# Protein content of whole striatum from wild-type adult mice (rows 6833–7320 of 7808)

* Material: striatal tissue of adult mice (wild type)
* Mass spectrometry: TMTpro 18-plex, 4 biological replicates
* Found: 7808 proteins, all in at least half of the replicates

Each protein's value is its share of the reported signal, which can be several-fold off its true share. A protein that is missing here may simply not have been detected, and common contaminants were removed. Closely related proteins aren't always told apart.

* Cntnap5c [Q0V8T7] [2.9 ppm]
* Ppil2 [Q9D787] [2.9 ppm]
* Trpc4ap [Q9JLV2] [2.9 ppm]
* Dcaf6 [Q9DC22] [2.9 ppm]
* Pon3 [Q62087] [2.9 ppm]
* Mpped2 [Q9CZJ0] [2.9 ppm]
* Yod1 [Q8CB27] [2.9 ppm]
* Nat8f1 [Q9JIZ0] [2.9 ppm]
* Unc119b [Q8C4B4] [2.9 ppm]
* Vwa5b1 [A9Z1V5] [2.9 ppm]
* Phlpp2 [Q8BXA7] [2.9 ppm]
* Farp2 [Q91VS8] [2.9 ppm]
* Szt2 [A2A9C3] [2.9 ppm]
* Hs6st1 [Q9QYK5] [2.9 ppm]
* Aph1a [Q8BVF7] [2.9 ppm]
* Tulp4 [Q9JIL5] [2.9 ppm]
* Rgma [Q6PCX7] [2.9 ppm]
* Atp7a [Q64430] [2.9 ppm]
* Tfb1m [Q8JZM0] [2.9 ppm]
* Gnl3l [Q6PGG6] [2.9 ppm]
* Spats2 [Q8K1N4] [2.9 ppm]
* Ints9 [Q8K114] [2.9 ppm]
* Arel1 [Q8CHG5] [2.9 ppm]
* Tmsb15b2 [A2AF31] [2.9 ppm]
* Zdhhc14 [Q8BQQ1] [2.9 ppm]
* Kctd15 [Q8K0E1] [2.9 ppm]
* Smg7 [Q5RJH6] [2.9 ppm]
* Rnft2 [Q3UF64] [2.9 ppm]
* Ric3 [Q8BPM6] [2.9 ppm]
* Sanbr [Q68FF0] [2.9 ppm]
* A0A068ETZ5, Capsid protein p30 [2.9 ppm]
* Magee1 [Q6PCZ4] [2.9 ppm]
* Keap1 [Q9Z2X8] [2.9 ppm]
* Mrps24 [Q9CQV5] [2.9 ppm]
* Nudt16 [Q6P3D0] [2.9 ppm]
* Atraid [Q6PGD0] [2.9 ppm]
* Klhl5 [Q6PFE1] [2.9 ppm]
* Mlst8 [Q9DCJ1] [2.9 ppm]
* Foxp1 [P58462] [2.9 ppm]
* Thoc6 [Q5U4D9] [2.9 ppm]
* Zfyve26 [Q5DU37] [2.9 ppm]
* Tmem278 [Q3TYP4] [2.9 ppm]
* Ppp2r3a [B2RXC8] [2.9 ppm]
* Slc9a9 [Q8BZ00] [2.9 ppm]
* Sgsm3 [Q8VCZ6] [2.9 ppm]
* Capg [P24452] [2.9 ppm]
* Mroh1 [E0CZ22] [2.9 ppm]
* Mettl17 [Q3U2U7] [2.9 ppm]
* Nudt14 [Q9D142] [2.9 ppm]
* Zng1 [Q8VEH6] [2.9 ppm]
* Lemd2 [Q6DVA0] [2.9 ppm]
* Mto1 [Q923Z3] [2.9 ppm]
* Eif2ak4 [Q9QZ05] [2.9 ppm]
* Creld2 [Q9CYA0] [2.9 ppm]
* Ano6 [Q6P9J9] [2.9 ppm]
* Rcor1 [Q8CFE3] [2.9 ppm]
* Fadd [Q61160] [2.9 ppm]
* Cox18 [Q8VC74] [2.9 ppm]
* Mdm1 [Q9D067] [2.9 ppm]
* Glra3 [Q91XP5] [2.9 ppm]
* Dnal4 [Q9DCM4] [2.9 ppm]
* Dph6 [Q9CQ28] [2.8 ppm]
* Armcx4 [E9PWM3] [2.8 ppm]
* Igdcc4 [Q9EQS9] [2.8 ppm]
* Iffo1 [Q8BXL9] [2.8 ppm]
* Polr3d [Q91WD1] [2.8 ppm]
* Ttc33 [Q9D6K7] [2.8 ppm]
* Tor1a [Q9ER39] [2.8 ppm]
* Eif2ak1 [Q9Z2R9] [2.8 ppm]
* Dhcr24 [Q8VCH6] [2.8 ppm]
* Zmym2 [Q9CU65] [2.8 ppm]
* Sh3d19 [Q91X43] [2.8 ppm]
* Tmem67 [Q8BR76] [2.8 ppm]
* Golim4 [Q8BXA1] [2.8 ppm]
* STARD13 [A0A2X0SFI9] [2.8 ppm]
* Oxld1 [Q9CR10] [2.8 ppm]
* Srpr [F6VF36] [2.8 ppm]
* Smg5 [Q6ZPY2] [2.8 ppm]
* Rnf130 [Q8VEM1] [2.8 ppm]
* Ldb1 [P70662] [2.8 ppm]
* Asb3 [Q9WV72] [2.8 ppm]
* Spata33 [Q8C624] [2.8 ppm]
* Cables1 [Q3U148] [2.8 ppm]
* Prpf3 [Q922U1] [2.8 ppm]
* Isy1 [Q69ZQ2] [2.8 ppm]
* Crybb1 [Q9WVJ5] [2.8 ppm]
* Bod1l [E9Q6J5] [2.8 ppm]
* Chuk [Q60680] [2.8 ppm]
* Cdk5r1 [P61809] [2.8 ppm]
* Ucp3 [P56501] [2.8 ppm]
* Aff1 [O88573] [2.8 ppm]
* Mrpl41 [Q9CQN7] [2.8 ppm]
* Steap3 [Q8CI59] [2.8 ppm]
* Serpinc1 [P32261] [2.8 ppm]
* Ralgapa2 [A3KGS3] [2.8 ppm]
* Apoa4 [P06728] [2.8 ppm]
* Lrrc1 [Q80VQ1] [2.8 ppm]
* Kcnj2 [P35561] [2.8 ppm]
* Gdap2 [Q9DBL2] [2.8 ppm]
* Ndc1 [Q8VCB1] [2.8 ppm]
* Pcdha1 [Q91Y21] [2.8 ppm]
* Nkiras2 [Q9CR56] [2.8 ppm]
* Tmem87b [Q8BKU8] [2.8 ppm]
* Aaas [P58742] [2.8 ppm]
* Tox4 [Q8BU11] [2.8 ppm]
* Tmlhe [Q91ZE0] [2.8 ppm]
* Nubp2 [Q9R061] [2.8 ppm]
* Spg11 [Q3UHA3] [2.8 ppm]
* Lypd6 [Q8BPP5] [2.8 ppm]
* Myo1f [P70248] [2.8 ppm]
* Man2b2 [O54782] [2.8 ppm]
* Rrm1 [P07742] [2.8 ppm]
* Ada [P03958] [2.8 ppm]
* Ptprk [P35822] [2.8 ppm]
* Man1b1 [A2AJ15] [2.8 ppm]
* Tmem201 [A2A8U2] [2.8 ppm]
* Dennd6b [Q9D9V7] [2.8 ppm]
* Chadl [E9Q7T7] [2.8 ppm]
* Rngtt [O55236] [2.8 ppm]
* Mtrfr [Q80VP5] [2.8 ppm]
* Mrpl32 [Q9DCI9] [2.7 ppm]
* Plcd3 [Q8K2J0] [2.7 ppm]
* Xrcc5 [P27641] [2.7 ppm]
* Ap4b1 [Q9WV76] [2.7 ppm]
* Prkdc [P97313] [2.7 ppm]
* Ankrd24 [Q80VM7] [2.7 ppm]
* Il18 [P70380] [2.7 ppm]
* Manba [Q8K2I4] [2.7 ppm]
* Derpc [P0CG14] [2.7 ppm]
* Trmt11 [Q9CWH5] [2.7 ppm]
* Cebpzos [Q8BTE5] [2.7 ppm]
* Mrc1 [Q61830] [2.7 ppm]
* Antkmt [Q501J2] [2.7 ppm]
* Fam217b [A2AJW5] [2.7 ppm]
* Nudt15 [Q8BG93] [2.7 ppm]
* Mettl9 [Q9EPL4] [2.7 ppm]
* Mapk14 [P47811] [2.7 ppm]
* Cyp2d11 [P24457] [2.7 ppm]
* Snx14 [Q8BHY8] [2.7 ppm]
* Ift70a1 [Q99J38] [2.7 ppm]
* Mpzl1 [Q3TEW6] [2.7 ppm]
* Hmg20a [Q9DC33] [2.7 ppm]
* Fa2h [Q5MPP0] [2.7 ppm]
* Ifit3 [Q64345] [2.7 ppm]
* Dhx38 [Q80X98] [2.7 ppm]
* Iws1 [Q8C1D8] [2.7 ppm]
* Smug1 [Q6P5C5] [2.7 ppm]
* Chrnb2 [Q9ERK7] [2.7 ppm]
* Npr2 [Q6VVW5] [2.7 ppm]
* Stradb [Q8K4T3] [2.7 ppm]
* Amn1 [B8JKV0] [2.7 ppm]
* Nkrf [Q8BY02] [2.7 ppm]
* Ergic2 [Q9CR89] [2.7 ppm]
* Tlcd1 [Q99JT6] [2.7 ppm]
* Rdh12 [Q8BYK4] [2.7 ppm]
* Ralgps2 [Q9ERD6] [2.7 ppm]
* Qtrt1 [Q9JMA2] [2.7 ppm]
* Lss [Q8BLN5] [2.7 ppm]
* Slc7a1 [Q09143] [2.7 ppm]
* Dlc1 [Q9R0Z9] [2.7 ppm]
* Slc25a21 [Q8BZ09] [2.7 ppm]
* Thsd7b [Q6P4U0] [2.7 ppm]
* Rusc1 [Q8BG26] [2.7 ppm]
* Ttc4 [Q8R3H9] [2.7 ppm]
* Tgfa [P48030] [2.7 ppm]
* Ctdp1 [Q7TSG2] [2.7 ppm]
* Pkd2 [O35245] [2.7 ppm]
* Rnf112 [Q96DY5] [2.7 ppm]
* Cdc34 [Q8CFI2] [2.7 ppm]
* Smg6 [P61406] [2.7 ppm]
* Fam50a [Q9WV03] [2.7 ppm]
* Slc30a5 [Q8R4H9] [2.7 ppm]
* Fam151b [D3YUE4] [2.7 ppm]
* Insc [Q3HNM7] [2.7 ppm]
* Gm28038 [F7BCN9] [2.7 ppm]
* Thoc1 [Q8R3N6] [2.7 ppm]
* Gtf3c3 [Q3TMP1] [2.7 ppm]
* Unc79 [E5CYJ9] [2.7 ppm]
* Necab3 [Q9D6J4] [2.7 ppm]
* Dipk1a [Q9D6I7] [2.7 ppm]
* Ctso [Q8BM88] [2.6 ppm]
* Pml [Q60953] [2.6 ppm]
* Frmd4b [Q920B0] [2.6 ppm]
* Cabp1 [D3Z1M4] [2.6 ppm]
* Adam9 [Q61072] [2.6 ppm]
* Kctd1 [Q5M956] [2.6 ppm]
* Dlk1 [Q09163] [2.6 ppm]
* Dbr1 [Q923B1] [2.6 ppm]
* Hivep2 [Q3UHF7] [2.6 ppm]
* Crnkl1 [P63154] [2.6 ppm]
* Tha1 [Q6XPS7] [2.6 ppm]
* Shpk [Q9D5J6] [2.6 ppm]
* Fmo5 [P97872] [2.6 ppm]
* Ccdc141 [E9Q8Q6] [2.6 ppm]
* Glce [Q9EPS3] [2.6 ppm]
* Stard3nl [Q9DCI3] [2.6 ppm]
* Tgs1 [Q923W1] [2.6 ppm]
* Stard5 [Q9EPQ7] [2.6 ppm]
* Psen1 [P49769] [2.6 ppm]
* Ticrr [Q8BQ33] [2.6 ppm]
* Apoh [Q01339] [2.6 ppm]
* Ydjc [Q14BV6] [2.6 ppm]
* Atp13a2 [Q9CTG6] [2.6 ppm]
* Ercc1 [P07903] [2.6 ppm]
* Hgsnat [Q3UDW8] [2.6 ppm]
* Fbxw5 [Q9QXW2] [2.6 ppm]
* Nfyc [P70353] [2.6 ppm]
* Selenom [Q8VHC3] [2.6 ppm]
* Btbd10 [Q80X66] [2.6 ppm]
* Mx1 [P09922] [2.6 ppm]
* Prkg1 [P0C605] [2.6 ppm]
* Galnt1 [O08912] [2.6 ppm]
* Ptdss2 [Q9Z1X2] [2.6 ppm]
* Hexd [Q3U4H6] [2.6 ppm]
* Hook2 [Q7TMK6] [2.6 ppm]
* Mthfd2 [P18155] [2.6 ppm]
* Arl5b [Q9D4P0] [2.6 ppm]
* Tnfaip8 [Q921Z5] [2.6 ppm]
* Tbc1d25 [A1A5B6] [2.6 ppm]
* Slc29a2 [Q61672] [2.6 ppm]
* Rc3h2 [P0C090] [2.6 ppm]
* Abca7 [Q91V24] [2.6 ppm]
* Slc49a4 [Q8BFQ6] [2.6 ppm]
* Xab2 [Q9DCD2] [2.6 ppm]
* Rnf121 [Q8R1Z9] [2.6 ppm]
* Obscn [A2AAJ9] [2.6 ppm]
* Fgd2 [Q8BY35] [2.6 ppm]
* Mcc [E9PWI3] [2.5 ppm]
* Exosc4 [Q921I9] [2.5 ppm]
* Pid1 [Q3UBG2] [2.5 ppm]
* Cxxc1 [Q9CWW7] [2.5 ppm]
* Rcor3 [Q6PGA0] [2.5 ppm]
* Slc35d1 [A2AKQ0] [2.5 ppm]
* Chst1 [Q9EQC0] [2.5 ppm]
* Wdsub1 [Q9D0I6] [2.5 ppm]
* Hs6st3 [Q9QYK4] [2.5 ppm]
* Fem1aa [Q9Z2G1] [2.5 ppm]
* Ptpn13 [Q64512] [2.5 ppm]
* Myt1l [P97500] [2.5 ppm]
* Rpap2 [Q8VC34] [2.5 ppm]
* Zfand5 [O88878] [2.5 ppm]
* Ddx41 [Q91VN6] [2.5 ppm]
* Ints7 [Q7TQK1] [2.5 ppm]
* Setdb1 [O88974] [2.5 ppm]
* Tmem132d [Q76HP3] [2.5 ppm]
* Ldlr [P35951] [2.5 ppm]
* Sp4 [Q62445] [2.5 ppm]
* Cd180 [Q62192] [2.5 ppm]
* Zcchc24 [B2RVL6] [2.5 ppm]
* Fcer1g [P20491] [2.5 ppm]
* Ano2 [Q8CFW1] [2.5 ppm]
* Prelid1 [Q8R107] [2.5 ppm]
* Slc16a3 [P57787] [2.5 ppm]
* Map3k9 [Q3U1V8] [2.5 ppm]
* Tspoap1 [Q7TNF8] [2.5 ppm]
* Ppt2 [O35448] [2.5 ppm]
* Ccser2 [Q3UHI0] [2.5 ppm]
* Dgat1 [Q9Z2A7] [2.5 ppm]
* Kat7 [Q5SVQ0] [2.5 ppm]
* Leo1 [Q5XJE5] [2.5 ppm]
* Ercc4 [Q9QZD4] [2.5 ppm]
* Polg2 [Q9QZM2] [2.5 ppm]
* Plekhm3 [Q8BM47] [2.5 ppm]
* Rhobtb2 [Q91V93] [2.5 ppm]
* Camk2n1 [Q6QWF9] [2.5 ppm]
* Disp2 [Q8CIP5] [2.5 ppm]
* Q0VG49, Uncharacterized protein C15orf61 homolog [2.5 ppm]
* Txnrd3 [Q99MD6] [2.5 ppm]
* Tnx [O54796] [2.5 ppm]
* Rab40c [Q8VHQ4] [2.5 ppm]
* Insyn2a [Q3USH1] [2.5 ppm]
* Chst2 [Q80WV3] [2.5 ppm]
* Clmp [Q8R373] [2.5 ppm]
* Urgcp [Q5NCI0] [2.5 ppm]
* Reep3 [Q99KK1] [2.5 ppm]
* Tmem184b [A0A2I3BQI5] [2.5 ppm]
* Rgs12 [Q8CGE9] [2.5 ppm]
* Stxbp4 [Q9WV89] [2.5 ppm]
* Gpr165 [Q3V3A3] [2.5 ppm]
* Msh6 [P54276] [2.5 ppm]
* Cmc2 [Q8K199] [2.5 ppm]
* Pdlim3 [O70209] [2.4 ppm]
* Rnf150 [Q5DTZ6] [2.4 ppm]
* Fam114a1 [Q9D281] [2.4 ppm]
* TCAIM [Q66JZ4] [2.4 ppm]
* Paat [Q9D2Q3] [2.4 ppm]
* Dsp [Dsp_S1166G] [2.4 ppm]
* Zfr2 [E9Q5M4] [2.4 ppm]
* Rbm15b [Q6PHZ5] [2.4 ppm]
* Slc41a3 [Q921R8] [2.4 ppm]
* Polr2g [P62488] [2.4 ppm]
* Paqr9 [Q6TCG2] [2.4 ppm]
* Kifc2 [O08672] [2.4 ppm]
* Nrg3 [O35181] [2.4 ppm]
* Slc4a1ap [E9PX68] [2.4 ppm]
* Grb14 [Q9JLM9] [2.4 ppm]
* Tekt3 [Q6X6Z7] [2.4 ppm]
* Slain2 [Q8CI08] [2.4 ppm]
* Atp7b [Q64446] [2.4 ppm]
* Mlf1 [Q9QWV4] [2.4 ppm]
* Kpna2 [P52293] [2.4 ppm]
* Fastkd5 [Q7TMV3] [2.4 ppm]
* Fitm2 [P59266] [2.4 ppm]
* Tbkbp1 [A2A9T0] [2.4 ppm]
* Akap6 [Akap6_R268Q] [2.4 ppm]
* Lama2 [Q60675] [2.4 ppm]
* Smurf2 [A2A5Z6] [2.4 ppm]
* Gskip [Q8BGR8] [2.4 ppm]
* Abcd4 [O89016] [2.4 ppm]
* Elac1 [Q8VEB6] [2.4 ppm]
* Pkp1 [P97350] [2.4 ppm]
* Slc25a53 [A2AF28] [2.4 ppm]
* Pdcd2 [P46718] [2.4 ppm]
* Arl5a [Q80ZU0] [2.4 ppm]
* Tle5 [P63002] [2.4 ppm]
* Rft1 [Q8C3B8] [2.4 ppm]
* Gpc3 [Q8CFZ4] [2.4 ppm]
* Xkr6 [E9Q6C8] [2.4 ppm]
* Ptp4a3 [Q9D658] [2.4 ppm]
* Cox16 [Q9CR63] [2.4 ppm]
* Trub1 [Q8C0D0] [2.4 ppm]
* Ift52 [Q62559] [2.4 ppm]
* Kcnc4 [Q8R1C0] [2.4 ppm]
* Gin1 [Gin1_N336S] [2.4 ppm]
* Cgref1 [E9QPK1] [2.4 ppm]
* Atxn1l [P0C7T6] [2.4 ppm]
* Ap5b1 [Q3TAP4] [2.4 ppm]
* Fbln1 [Q08879] [2.4 ppm]
* Tmem59 [Q9QY73] [2.4 ppm]
* Nacc2 [Q9DCM7] [2.4 ppm]
* Map3k21 [Q8VDG6] [2.4 ppm]
* Nckap5l [Q6GQX2] [2.4 ppm]
* Arhgap31 [A6X8Z5] [2.4 ppm]
* Atg13 [Q91YI1] [2.4 ppm]
* Rrp9 [Q91WM3] [2.4 ppm]
* Fat1 [A0A1L1SQU7] [2.4 ppm]
* Il34 [Q8R1R4] [2.4 ppm]
* Uxs1 [Q91XL3] [2.4 ppm]
* Alk [P97793] [2.4 ppm]
* Usp48 [Q3V0C5] [2.4 ppm]
* 2510002D24Rik [A0A087WSJ3] [2.4 ppm]
* Suco [Q8C341] [2.4 ppm]
* Xylb [Q3TNA1] [2.4 ppm]
* Kcnh2 [O35219] [2.4 ppm]
* Hal [P35492] [2.4 ppm]
* Ntpcr [Q9CQA9] [2.4 ppm]
* Fra10ac1 [Q8BP78] [2.3 ppm]
* Ormdl2 [Q9CQZ0] [2.3 ppm]
* Ndst1 [Q3UHN9] [2.3 ppm]
* Stat2 [Q9WVL2] [2.3 ppm]
* Gne [Q91WG8] [2.3 ppm]
* Mdn1 [A2ANY6] [2.3 ppm]
* Tefm [Q5SSK3] [2.3 ppm]
* Gpatch8 [A2A6A1] [2.3 ppm]
* Grik4 [Q8BMF5] [2.3 ppm]
* Tnk2 [O54967] [2.3 ppm]
* Tank [P70347] [2.3 ppm]
* Chsy3 [Q5DTK1] [2.3 ppm]
* Exoc3l4 [Q6DIA2] [2.3 ppm]
* Neu1 [O35657] [2.3 ppm]
* Phf3 [B2RQG2] [2.3 ppm]
* Cdc40 [Q9DC48] [2.3 ppm]
* Kcnj9 [P48543] [2.3 ppm]
* Oprk1 [P33534] [2.3 ppm]
* Fkbp1b [Q9Z2I2] [2.3 ppm]
* Borcs6 [Q9D6W8] [2.3 ppm]
* Tmem135 [Q9CYV5] [2.3 ppm]
* Ift81 [O35594] [2.3 ppm]
* Mthfs [Q9D110] [2.3 ppm]
* Polrmt [Q8BKF1] [2.3 ppm]
* Toe1 [Q9D2E2] [2.3 ppm]
* Ep400 [Q8CHI8] [2.3 ppm]
* Pan3 [Q640Q5] [2.3 ppm]
* Shh [Q62226] [2.3 ppm]
* Tmem185a [A2AF53] [2.3 ppm]
* Mcmbp [Q8R3C0] [2.3 ppm]
* Mapkapk2 [P49138] [2.3 ppm]
* Nprl2 [Q9WUE4] [2.3 ppm]
* Arnt2 [Q61324] [2.3 ppm]
* Mre11 [Q61216] [2.3 ppm]
* Otub2 [Q9CQX0] [2.3 ppm]
* Fyttd1 [Q91Z49] [2.3 ppm]
* Hs6st2 [Q80UW0] [2.3 ppm]
* Pak6 [Q3ULB5] [2.3 ppm]
* Dipk1b [Q99ML4] [2.3 ppm]
* Gjb1 [P28230] [2.3 ppm]
* Dnmt1 [P13864] [2.3 ppm]
* Fam241a [Q9CZL2] [2.3 ppm]
* Ptprm [P28828] [2.3 ppm]
* Rc3h1 [Q4VGL6] [2.3 ppm]
* Plod3 [Q9R0E1] [2.3 ppm]
* Tox2 [A2A472] [2.3 ppm]
* Vav1 [P27870] [2.3 ppm]
* Bcl2l2 [P70345] [2.3 ppm]
* Cdkn1b [P46414] [2.3 ppm]
* Engase [Q8BX80] [2.3 ppm]
* Itm2a [Q61500] [2.3 ppm]
* Sod3 [O09164] [2.3 ppm]
* Dpf2 [Q61103] [2.3 ppm]
* Bscl2 [Q9Z2E9] [2.3 ppm]
* B3gat1 [Q9CW73] [2.3 ppm]
* Tctn3 [Q8R2Q6] [2.2 ppm]
* Gpatch11 [Q3UFS4] [2.2 ppm]
* Sgce [O70258] [2.2 ppm]
* Syndig1 [A2ANU3] [2.2 ppm]
* Mex3b [Q69Z36] [2.2 ppm]
* Stk16 [O88697] [2.2 ppm]
* Senp3 [Q9EP97] [2.2 ppm]
* Mrpl23 [O35972] [2.2 ppm]
* Apaf1 [O88879] [2.2 ppm]
* Bcar3 [Q9QZK2] [2.2 ppm]
* Ncoa2 [Q61026] [2.2 ppm]
* Sumf2 [Q8BPG6] [2.2 ppm]
* Cacul1 [Q8R0X2] [2.2 ppm]
* Cnksr3 [Q8BMA3] [2.2 ppm]
* Foxj3 [Q8BUR3] [2.2 ppm]
* Slc25a26 [Q5U680] [2.2 ppm]
* Pacc1 [Q9D771] [2.2 ppm]
* Bdh2 [Q8JZV9] [2.2 ppm]
* Dclk3 [Q8BWQ5] [2.2 ppm]
* Cyb5r4 [Q3TDX8] [2.2 ppm]
* Gnptab [Q69ZN6] [2.2 ppm]
* Galnt18 [Q8K1B9] [2.2 ppm]
* Fbxo4 [Q8CHQ0] [2.2 ppm]
* Slc45a4 [Q0P5V9] [2.2 ppm]
* Gm45799 [D3YVK4] [2.2 ppm]
* Prickle1 [Q3U5C7] [2.2 ppm]
* Txndc15 [Q6P6J9] [2.2 ppm]
* Esf1 [Q3V1V3] [2.2 ppm]
* Lancl3 [Q8CD19] [2.2 ppm]
* Q922M7, Ashwin [2.2 ppm]
* Tut4 [B2RX14] [2.2 ppm]
* Endou [Q3V188] [2.2 ppm]
* Ogfod2 [Q9CQ04] [2.2 ppm]
* Vcpkmt [Q8C436] [2.2 ppm]
* Sox9 [Q04887] [2.2 ppm]
* Heatr1 [G3X9B1] [2.2 ppm]
* Nalcn [Q8BXR5] [2.2 ppm]
* Klhl2 [Q8JZP3] [2.2 ppm]
* Tbc1d2b [Q3U0J8] [2.2 ppm]
* Plaat3 [Q8R3U1] [2.2 ppm]
* Tram1 [Q91V04] [2.2 ppm]
* Pdf [S4R2K0] [2.2 ppm]
* Tbc1d1 [Q60949] [2.2 ppm]
* Tmsb15b1 [A2AF33] [2.2 ppm]
* Dpy19l4 [A2AJQ3] [2.2 ppm]
* Zdhhc18 [Q5Y5T2] [2.2 ppm]
* Spred1 [Spred1_R229K] [2.2 ppm]
* Dcp1a [Q91YD3] [2.2 ppm]
* Slitrk2 [Q810C0] [2.2 ppm]
* B630019K06Rik [Q8C8L2] [2.2 ppm]
* Klhl26 [Q8BGY4] [2.2 ppm]
* Rad51 [Q08297] [2.1 ppm]
* Gmeb2 [P58929] [2.1 ppm]
* Pltp [P55065] [2.1 ppm]
* Rcbtb2 [Q99LJ7] [2.1 ppm]
* Trhde [Q8K093] [2.1 ppm]
* Sema5a [Q62217] [2.1 ppm]
* Efcab14 [Q8BGQ6] [2.1 ppm]
* Aven [Q9D9K3] [2.1 ppm]
* Slit1 [Q80TR4] [2.1 ppm]
* Tlcd4 [Q8CGF5] [2.1 ppm]
* Alkbh5 [Q3TSG4] [2.1 ppm]
* St3gal3 [P97325] [2.1 ppm]
* Sppl2b [Q3TD49] [2.1 ppm]
* Igsf3 [Q6ZQA6] [2.1 ppm]
* Tmem240 [B2RWJ3] [2.1 ppm]
* Calcrl [Q9R1W5] [2.1 ppm]
* Zc3h4 [Q6ZPZ3] [2.1 ppm]
* Kbtbd4 [Q8R179] [2.1 ppm]
* Mfsd5 [Q921Y4] [2.1 ppm]
* Ankrd40 [Q5SUE8] [2.1 ppm]
* Csrp2 [P97314] [2.1 ppm]
* Nwd1 [A6H603] [2.1 ppm]
* Dcaf13 [Q6PAC3] [2.1 ppm]
* Hs2st1 [Q8R3H7] [2.1 ppm]
* Dach1 [Q9QYB2] [2.1 ppm]
* Dnajc1 [Q61712] [2.1 ppm]
* Txndc16 [Q7TN22] [2.1 ppm]
* Sema6b [O54951] [2.1 ppm]
* Hrh1 [P70174] [2.1 ppm]
* Rel [P15307] [2.1 ppm]
* Snx11 [Q91WL6] [2.1 ppm]
* Ncbp3 [Q8BZR9] [2.1 ppm]
* Cep120 [Q7TSG1] [2.1 ppm]
* Rbm6 [S4R1W5] [2.1 ppm]
* Ppfibp1 [Q8C8U0] [2.1 ppm]
* Carmil3 [Q3UFQ8] [2.1 ppm]